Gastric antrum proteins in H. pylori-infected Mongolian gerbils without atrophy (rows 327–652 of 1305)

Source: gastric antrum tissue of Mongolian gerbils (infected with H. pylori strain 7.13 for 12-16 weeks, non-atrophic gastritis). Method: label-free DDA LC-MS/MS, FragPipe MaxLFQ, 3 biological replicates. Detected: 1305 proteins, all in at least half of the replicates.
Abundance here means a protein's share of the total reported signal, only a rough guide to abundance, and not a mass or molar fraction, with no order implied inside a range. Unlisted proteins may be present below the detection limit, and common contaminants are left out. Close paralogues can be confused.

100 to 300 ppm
• ACTR1A, Alpha-centractin from Canis lupus
• Cryab, Alpha-crystallin B chain from Rattus norvegicus
• Eif2s1, Eukaryotic translation initiation factor 2 subunit 1 from Rattus norvegicus
• Eif4a2, Eukaryotic initiation factor 4A-II from Rattus norvegicus
• GNB1, Guanine nucleotide-binding protein G(I)/G(S)/G(T) subunit beta-1 from Canis lupus
• Hnrnpa3, Heterogeneous nuclear ribonucleoprotein A3 from Rattus norvegicus
• NP_001006180.1, ubiquitin-conjugating enzyme E2 L3
• NP_001007505.1, ras-related protein Rab-14
• NP_001012828.2, ubiquitin-conjugating enzyme E2 N
• NP_001020576.2, ruvB-like 2
• NP_001039154.1, 26S proteasome regulatory subunit 4
• NP_001102452.2, cofilin-2
• NP_001139599.1, clathrin heavy chain 1
• NP_001157721.1, tropomyosin alpha-1 chain isoform Tpm1.2st
• NP_001193542.1, eIF5-mimic protein 2
• NP_001252892.1, splicing factor 3B subunit 1
• NP_001264172.1, 40S ribosomal protein S5 isoform 1
• Phb1, Prohibitin 1 from Mus musculus
• Ppp2r1a, Serine/threonine-protein phosphatase 2A 65 kDa regulatory subunit A alpha isoform from Mus musculus
• Prpf19, Pre-mRNA-processing factor 19 from Mus musculus
• Psma2, Proteasome subunit alpha type-2 from Mus musculus
• RAB11A, Ras-related protein Rab-11A from Canis lupus
• RAB2A, Ras-related protein Rab-2A from Canis lupus
• Rab7a, Ras-related protein Rab-7a from Mus musculus
• RPL10, Large ribosomal subunit protein uL16 from Papio anubis
• Rpl35a, Large ribosomal subunit protein eL33 from Mus musculus
• Sec22b, Vesicle-trafficking protein SEC22b from Rattus norvegicus
• Syncrip, Heterogeneous nuclear ribonucleoprotein Q from Mus musculus
• Vamp2, Vesicle-associated membrane protein 2 from Mus musculus
• WP_063516867.1, 30S ribosomal protein S4
• XP_003510184.1, RNA-binding protein 14 isoform X1
• XP_004658717.1, 60S ribosomal protein L9
• XP_005348170.1, 40S ribosomal protein SA
• XP_005351388.1, RNA-binding protein FUS isoform X1
• XP_006974942.1, MOB-like protein phocein
• XP_006986315.1, 60S ribosomal protein L13a isoform X1
• XP_021481952.1, dihydropyrimidinase-related protein 3-like
• XP_021482167.1, betaine--homocysteine S-methyltransferase 1
• XP_021482290.1, 60S ribosomal protein L5 isoform X1
• XP_021482452.1, tRNA-splicing ligase RtcB homolog
• XP_021482561.1, phosphate carrier protein, mitochondrial isoform X1
• XP_021482728.1, pyruvate dehydrogenase E1 component subunit alpha, somatic form, mitochondrial
• XP_021482784.1, cytoplasmic aconitate hydratase
• XP_021482835.1, non-POU domain-containing octamer-binding protein
• XP_021482884.1, tubulin beta-6 chain
• XP_021482930.1, UDP-glucuronosyltransferase 1-1 isoform X1
• XP_021483123.1, ATP-dependent RNA helicase DDX3X isoform X1
• XP_021483159.1, 2',3'-cyclic-nucleotide 3'-phosphodiesterase isoform X1
• XP_021483272.1, 3-hydroxyacyl-CoA dehydrogenase type-2
• XP_021483501.1, alpha-parvin
• XP_021483601.1, NADH dehydrogenase [ubiquinone] 1 alpha subcomplex subunit 8
• XP_021483678.1, staphylococcal nuclease domain-containing protein 1-like, partial
• XP_021483737.1, thioredoxin
• XP_021483758.1, corticosteroid-binding globulin-like
• XP_021483899.1, thioredoxin-related transmembrane protein 1
• XP_021484094.1, chloride intracellular channel protein 6
• XP_021484128.1, MICOS complex subunit Mic19
• XP_021484872.1, alpha-1-antitrypsin
• XP_021484880.1, CD44 antigen
• XP_021485110.1, integrin alpha-1-like, partial
• XP_021485517.1, tapasin
• XP_021485695.1, high mobility group protein HMG-I/HMG-Y isoform X1
• XP_021485967.1, 60S ribosomal protein L21-like, partial
• XP_021486333.1, kinesin-1 heavy chain-like
• XP_021486433.1, dolichyl-diphosphooligosaccharide--protein glycosyltransferase 48 kDa subunit
• XP_021486451.1, heterochromatin protein 1-binding protein 3 isoform X3
• XP_021486618.1, collagen alpha-1(XVIII) chain isoform X1
• XP_021487104.1, succinate dehydrogenase [ubiquinone] flavoprotein subunit, mitochondrial
• XP_021487307.1, acylcarnitine hydrolase-like isoform X1
• XP_021487392.1, proteasome subunit alpha type-5
• XP_021487622.1, succinate--CoA ligase
• XP_021487718.1, vigilin
• XP_021487940.1, very-long-chain enoyl-CoA reductase
• XP_021488159.1, cadherin-1 isoform X1
• XP_021488350.1, 2-oxoglutarate dehydrogenase, mitochondrial isoform X2
• XP_021488604.1, tubulin polymerization-promoting protein family member 3
• XP_021488773.1, thioredoxin domain-containing protein 5
• XP_021488775.1, desmoplakin isoform X1
• XP_021489229.1, chondroitin sulfate proteoglycan 4
• XP_021489450.1, protein phosphatase 1 regulatory subunit 12B-like
• XP_021489475.1, prolargin
• XP_021489498.1, nucleosome assembly protein 1-like 4 isoform X1
• XP_021489767.1, protein TFG isoform X1
• XP_021489794.1, solute carrier family 12 member 2 isoform X1
• XP_021489798.1, isochorismatase domain-containing protein 1
• XP_021489810.1, methylmalonate-semialdehyde dehydrogenase [acylating], mitochondrial
• XP_021489818.1, transmembrane emp24 domain-containing protein 10
• XP_021489850.1, dihydrolipoyllysine-residue succinyltransferase component of 2-oxoglutarate dehydrogenase complex, mitochondrial
• XP_021489884.1, monocarboxylate transporter 1
• XP_021489919.1, endoplasmic reticulum metallopeptidase 1 isoform X1
• XP_021490195.1, T-complex protein 1 subunit eta
• XP_021490275.1, NADH dehydrogenase [ubiquinone] flavoprotein 1, mitochondrial
• XP_021490309.1, myosin light chain kinase, smooth muscle isoform X2
• XP_021490456.1, NADH dehydrogenase [ubiquinone] 1 subunit C2
• XP_021490649.1, LIM domain and actin-binding protein 1
• XP_021490726.1, plastin-2
• XP_021490796.1, aldose reductase-related protein 1
• XP_021491064.1, trifunctional enzyme subunit alpha, mitochondrial
• XP_021491065.1, trifunctional enzyme subunit beta, mitochondrial
• XP_021491088.1, ATP synthase subunit d, mitochondrial
• XP_021491101.1, ras-related protein Rab-10
• XP_021491210.1, C-1-tetrahydrofolate synthase, cytoplasmic
• XP_021491254.1, lupus La protein
• XP_021491286.1, endoplasmic reticulum-Golgi intermediate compartment protein 1
• XP_021491327.1, cytochrome b-c1 complex subunit 2, mitochondrial
• XP_021491394.1, superoxide dismutase
• XP_021491401.1, acetyl-CoA acetyltransferase, cytosolic
• XP_021491446.1, glycerol-3-phosphate dehydrogenase 1-like protein
• XP_021491449.1, programmed cell death 6-interacting protein isoform X2
• XP_021491460.1, bifunctional glutamate/proline--tRNA ligase
• XP_021491545.1, eukaryotic translation initiation factor 3 subunit C isoform X1
• XP_021491611.1, coronin-1A
• XP_021491874.1, TAR DNA-binding protein 43
• XP_021491995.1, junctophilin-2
• XP_021492193.1, glutathione reductase, mitochondrial
• XP_021492253.1, coatomer subunit beta'
• XP_021492435.1, KH domain-containing, RNA-binding, signal transduction-associated protein 1
• XP_021492441.1, ras-related C3 botulinum toxin substrate 2 isoform X1
• XP_021492593.1, histone deacetylase 1
• XP_021492650.1, ubiquitin carboxyl-terminal hydrolase 5 isoform X1
• XP_021492818.1, protein disulfide-isomerase A2
• XP_021492860.1, adenylate kinase 2, mitochondrial isoform X1
• XP_021493090.1, THO complex subunit 4
• XP_021493105.1, fatty acid synthase
• XP_021493113.1
• XP_021493208.1, collagen alpha-1(IV) chain
• XP_021493273.1, staphylococcal nuclease domain-containing protein 1
• XP_021493274.1, succinate--CoA ligase
• XP_021493402.1, T-complex protein 1 subunit gamma
• XP_021493460.1, farnesyl pyrophosphate synthase isoform X1
• XP_021493515.1, enoyl-CoA hydratase, mitochondrial
• XP_021493658.1, SH2 domain-containing protein 4A
• XP_021494089.1, EH domain-containing protein 1
• XP_021494215.1, eukaryotic translation initiation factor 4 gamma 1 isoform X1
• XP_021494315.1, V-set and immunoglobulin domain-containing protein 2
• XP_021494505.1, coatomer subunit gamma-1
• XP_021494539.1, vacuolar protein sorting-associated protein 13C, partial
• XP_021494560.1, voltage-dependent anion-selective channel protein 1
• XP_021494914.1, cytoplasmic dynein 1 intermediate chain 2 isoform X3
• XP_021494974.1
• XP_021495109.1, sodium/potassium-transporting ATPase subunit beta-1
• XP_021495374.1, microtubule-associated protein RP/EB family member 1
• XP_021496072.1, branched-chain-amino-acid aminotransferase, mitochondrial
• XP_021496628.1, START domain-containing protein 10
• XP_021496914.1, radixin isoform X1
• XP_021496937.1, galectin-3
• XP_021496995.1, adenosylhomocysteinase 3 isoform X2
• XP_021497038.1, immunity-related
• XP_021497108.1
• XP_021497169.1, acidic leucine-rich nuclear phosphoprotein 32 family member B isoform X1
• XP_021497539.1, basigin isoform X1
• XP_021497640.1, importin subunit beta-1
• XP_021497845.1, vasodilator-stimulated phosphoprotein isoform X1
• XP_021497925.1, atlastin-3
• XP_021497943.1, peroxiredoxin-5, mitochondrial
• XP_021498241.1, echinoderm microtubule-associated protein-like 1 isoform X1
• XP_021498254.1, tryptophan--tRNA ligase, cytoplasmic
• XP_021498271.1, 4-trimethylaminobutyraldehyde dehydrogenase
• XP_021498492.1, phosphatidylethanolamine-binding protein 1
• XP_021498601.1, bone marrow proteoglycan
• XP_021498622.1, protein transport protein Sec24C isoform X1
• XP_021498626.1, annexin A7 isoform X1
• XP_021498774.1, acyl-CoA synthetase family member 2, mitochondrial, partial
• XP_021498829.1, protein kinase C and casein kinase substrate in neurons protein 2 isoform X4
• XP_021499239.1, non-histone chromosomal protein HMG-17
• XP_021499303.1, cullin-associated NEDD8-dissociated protein 1
• XP_021499319.1, T-complex protein 1 subunit beta
• XP_021499362.1, alpha-adducin isoform X1
• XP_021499408.1, NADH dehydrogenase [ubiquinone] 1 beta subcomplex subunit 9
• XP_021499448.1, interleukin enhancer-binding factor 3 isoform X1
• XP_021499459.1, dynamin-2 isoform X1
• XP_021499484.1, KN motif and ankyrin repeat domain-containing protein 2
• XP_021499770.1, caveolin-2
• XP_021499771.1, testin
• XP_021500049.1, sorting nexin-3 isoform X1
• XP_021500086.1, vesicle-associated membrane protein-associated protein B/C
• XP_021500321.1, aspartate aminotransferase, cytoplasmic
• XP_021500381.1, enoyl-CoA delta isomerase 1, mitochondrial
• XP_021500452.1, NADH dehydrogenase [ubiquinone] 1 beta subcomplex subunit 10
• XP_021500484.1, splicing factor, proline- and glutamine-rich isoform X1
• XP_021500729.1, cytoplasmic dynein 1 heavy chain 1
• XP_021500740.1, sulfide:quinone oxidoreductase, mitochondrial
• XP_021500755.1, normal mucosa of esophagus-specific gene 1 protein
• XP_021500799.1, serine/threonine-protein kinase PAK 2
• XP_021500817.1, cystathionine beta-synthase isoform X1
• XP_021500990.1, RNA binding motif protein, X-linked-like-1
• XP_021501042.1, hydroxyacyl-coenzyme A dehydrogenase, mitochondrial
• XP_021501272.1, succinate--CoA ligase
• XP_021501318.1, fatty acid-binding protein, adipocyte
• XP_021501345.1, band 4.1-like protein 2 isoform X1
• XP_021501610.1, mitogen-activated protein kinase 1
• XP_021501764.1, protein transport protein Sec31A isoform X5
• XP_021501899.1, interferon-induced transmembrane protein 3
• XP_021501905.1, AP-2 complex subunit alpha-2 isoform X1
• XP_021501909.1, CD151 antigen
• XP_021502140.1, matrin-3 isoform X1
• XP_021502150.1, catenin alpha-1
• XP_021502587.1, selenocysteine lyase isoform X2
• XP_021502727.1, S-formylglutathione hydrolase
• XP_021503187.1, supervillin isoform X8
• XP_021503218.1, eukaryotic translation initiation factor 3 subunit B
• XP_021503276.1, EH domain-containing protein 4
• XP_021503461.1, Golgi membrane protein 1 isoform X1
• XP_021503634.1, aldehyde dehydrogenase X, mitochondrial
• XP_021503680.1, T-complex protein 1 subunit theta
• XP_021503704.1, serine/threonine-protein kinase OSR1
• XP_021503753.1, N-acetylgalactosaminyltransferase 7 isoform X1
• XP_021503774.1, glycine--tRNA ligase
• XP_021504158.1, ras suppressor protein 1
• XP_021504290.1, aspartate--tRNA ligase, cytoplasmic
• XP_021504302.1, general vesicular transport factor p115 isoform X1
• XP_021504538.1, AP-3 complex subunit delta-1
• XP_021504692.1, AP-2 complex subunit beta isoform X1
• XP_021504887.1, hsp90 co-chaperone Cdc37
• XP_021505016.1, heat shock protein beta-1
• XP_021505272.1, NADH dehydrogenase [ubiquinone] 1 beta subcomplex subunit 8, mitochondrial
• XP_021505278.1, coatomer subunit beta
• XP_021505279.1, proteasome subunit alpha type-1
• XP_021505418.1, neuroplastin isoform X1
• XP_021505666.1, cation-dependent mannose-6-phosphate receptor
• XP_021505726.1, annexin A3
• XP_021506446.1, guanine nucleotide-binding protein
• XP_021506483.1, pyridoxal-dependent decarboxylase domain-containing protein 1 isoform X4
• XP_021506906.1, protein diaphanous homolog 1 isoform X1
• XP_021507051.1, basic leucine zipper and W2 domain-containing protein 2
• XP_021507239.1, bifunctional purine biosynthesis protein PURH
• XP_021507277.1, beta-enolase
• XP_021507388.1, NADH dehydrogenase [ubiquinone] 1 alpha subcomplex subunit 2
• XP_021507501.1, neutral alpha-glucosidase AB isoform X2
• XP_021507521.1, heterogeneous nuclear ribonucleoprotein U-like protein 2
• XP_021507745.1, enoyl-CoA delta isomerase 2, mitochondrial isoform X1
• XP_021507768.1, heterogeneous nuclear ribonucleoprotein A1 isoform X1
• XP_021507809.1, nidogen-2
• XP_021507913.1, 26S proteasome non-ATPase regulatory subunit 6
• XP_021508037.1, splicing factor 3A subunit 1
• XP_021508326.1, glutathione S-transferase kappa 1 isoform X1
• XP_021508562.1, NADH dehydrogenase [ubiquinone] 1 alpha subcomplex subunit 7 isoform X2
• XP_021508616.1, heat shock 70 kDa protein 4L
• XP_021508661.1, protein phosphatase 1 regulatory subunit 12A isoform X1
• XP_021509151.1, argininosuccinate synthase
• XP_021509336.1, leukocyte elastase inhibitor
• XP_021509442.1, sushi domain-containing protein 2 isoform X1
• XP_021509721.1, vesicle-associated membrane protein 8
• XP_021509779.1, endoplasmic reticulum resident protein 44
• XP_021509839.1, protein AHNAK2 isoform X2
• XP_021509871.1, laminin subunit beta-1 isoform X1
• XP_021509873.1, dihydrolipoyl dehydrogenase, mitochondrial
• XP_021509888.1, dual specificity mitogen-activated protein kinase kinase 1
• XP_021510744.1, protein kinase C delta-binding protein
• XP_021510763.1, hemopexin
• XP_021510931.1, cysteine-rich protein 2
• XP_021511142.1, leukotriene A-4 hydrolase
• XP_021511244.1, epoxide hydrolase 1
• XP_021511268.1, CDGSH iron-sulfur domain-containing protein 1
• XP_021511366.1, long-chain specific acyl-CoA dehydrogenase, mitochondrial
• XP_021511464.1, alcohol dehydrogenase class-3
• XP_021511469.1, alcohol dehydrogenase 1
• XP_021511536.1, valine--tRNA ligase
• XP_021511542.1, chloride intracellular channel protein 1
• XP_021511544.1, complement C4-A
• XP_021511552.1, spliceosome RNA helicase DDX39B
• XP_021511675.1, dolichyl-diphosphooligosaccharide--protein glycosyltransferase subunit STT3B
• XP_021511688.1, sarcolemmal membrane-associated protein isoform X1
• XP_021511736.1, CD166 antigen isoform X1
• XP_021511887.1, coronin-1B
• XP_021511914.1, electron transfer flavoprotein subunit alpha, mitochondrial
• XP_021512015.1, vesicle-associated membrane protein 3
• XP_021512255.1, staphylococcal nuclease domain-containing protein 1
• XP_021512397.1, LIM and senescent cell antigen-like-containing domain protein 1 isoform X4
• XP_021512748.1, ATP-dependent 6-phosphofructokinase, platelet type isoform X1
• XP_021512892.1, T-complex protein 1 subunit zeta
• XP_021513163.1, cytochrome P450 2S1 isoform X1
• XP_021513175.1, 2-oxoisovalerate dehydrogenase subunit alpha, mitochondrial
• XP_021513205.1, polyadenylate-binding protein 1
• XP_021513442.1, serpin B6-like
• XP_021513452.1, redox-regulatory protein FAM213A isoform X1
• XP_021513693.1, methyltransferase-like protein 7A
• XP_021513900.1, mimecan
• XP_021513946.1, catenin beta-1
• XP_021514133.1, histidine triad nucleotide-binding protein 2, mitochondrial
• XP_021514186.1, fumarate hydratase, mitochondrial-like, partial
• XP_021514240.1, epiplakin
• XP_021514441.1, catalase
• XP_021514482.1, cytochrome c1, heme protein, mitochondrial
• XP_021514664.1, signal peptidase complex subunit 2
• XP_021514691.1, sorbin and SH3 domain-containing protein 2 isoform X3
• XP_021514705.1, methylmalonyl-CoA mutase, mitochondrial
• XP_021514944.1, emerin
• XP_021514945.1, glucose-6-phosphate 1-dehydrogenase
• XP_021515085.1, lamin-B1
• XP_021515346.1, PDZ and LIM domain protein 5 isoform X1
• XP_021515490.1, aspartyl/asparaginyl beta-hydroxylase isoform X1
• XP_021515508.1, bifunctional 3'-phosphoadenosine 5'-phosphosulfate synthase 2 isoform X1
• XP_021515515.1, transcription intermediary factor 1-beta
• XP_021515624.1, elongation factor 1-delta isoform X5
• XP_021515737.1, actin-related protein 2/3 complex subunit 1A
• XP_021515978.1, rRNA 2'-O-methyltransferase fibrillarin
• XP_021516196.1, cytoskeleton-associated protein 4
• XP_021516256.1, tenascin isoform X3
• XP_021516418.1, pregnancy zone protein-like
• XP_021516650.1, hexokinase-1
• XP_021516757.1, NADH dehydrogenase [ubiquinone] iron-sulfur protein 5-like
• XP_021517127.1, guanylate-binding protein 2
• XP_021517132.1, MICOS complex subunit Mic60
• XP_021517279.1, probable ATP-dependent RNA helicase DDX17 isoform X1
• XP_021517331.1, calponin-3
• XP_021517612.1, glutathione peroxidase 1
• XP_021517731.1, adipocyte plasma membrane-associated protein
• XP_021518148.1, chloride intracellular channel protein 4
• XP_021518271.1, multifunctional protein ADE2
• XP_021518273.1, signal recognition particle subunit SRP72
• XP_021518327.1, dihydropyrimidinase-related protein 3-like, partial
• XP_021518520.1, actin-related protein 3-like
• XP_021518853.1, peptidyl-prolyl cis-trans isomerase F, mitochondrial
• XP_021518875.1, calcium/calmodulin-dependent protein kinase type II subunit delta isoform X1
• XP_021518940.1, cytochrome b-c1 complex subunit 1, mitochondrial
• XP_021519083.1, integrin alpha-1, partial
• XP_021519322.1, carbonic anhydrase 3
• XP_021519523.1
• XP_021519537.1, NAD(P) transhydrogenase, mitochondrial-like
• XP_021519631.1, myeloperoxidase
• XP_021519801.1, deoxynucleoside triphosphate triphosphohydrolase SAMHD1
• XP_021520537.1, methyl-CpG-binding protein 2 isoform X1
• XP_021520554.1, tubulin alpha-4A chain
• YWHAE, 14-3-3 protein epsilon from Gallus gallus
• Ywhah, 14-3-3 protein eta from Mus musculus